**mfas, MIP15217p in Drosophila melanogaster [D3DMM4]**

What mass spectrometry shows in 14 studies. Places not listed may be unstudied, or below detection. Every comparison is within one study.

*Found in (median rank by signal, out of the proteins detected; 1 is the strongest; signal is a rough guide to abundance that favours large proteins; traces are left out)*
male accessory gland — no. 12 of 1500 (1 study)
trachea — no. 11 of 700 (1 study)
female reproductive tract — no. 100 of 1700 (1 study)
testis — no. 780 of 5700 (1 study)
flight muscle — no. 540 of 2200 (1 study)
head — no. 1100 of 5300 (3 studies, 770 to 1300)
prepupa — no. 1600 of 6900 (1 study)
whole body — no. 1100 of 3100 (3 studies, 490 to 1200)
larva — no. 1600 of 5100 (2 studies, 1400 to 1800)
midgut — no. 1200 of 1900 (2 studies, 880 to 1500)

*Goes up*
mating with iab-6cocu males vs mating with wild-type males, in reproductive tract of adult mated female Drosophila melanogaster with ovaries removed: 2.4-fold (n=5)
P. entomophila infection (16 h) vs uninfected, in dissected guts of adult female Drosophila melanogaster: 1.5-fold (n=5)
POLγ exonuclease-deficient mtDNA mutator vs tamas wild-type control, in whole third instar Drosophila melanogaster larvae: 2.1-fold (n=4)
0 h RPF vs -4 h RPF, in midguts of w1118 Drosophila melanogaster animals: 1.5-fold (n=4)
+2 h RPF vs 0 h RPF, in midguts of w1118 Drosophila melanogaster animals: 1.6-fold (n=4)

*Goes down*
heterozygous atg2 mutation vs mtDNA mutator alone, in whole third instar Drosophila melanogaster larvae: 1.7-fold (n=4)
heterozygous dilp1 mutation vs mtDNA mutator alone, in whole third instar Drosophila melanogaster larvae: 1.7-fold (n=4)

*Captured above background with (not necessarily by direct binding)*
Nanos-GFP pull-down vs GFP alone, in anti-GFP pull-downs from ovaries of transgenic Drosophila melanogaster flies: 3.4-fold (n=3)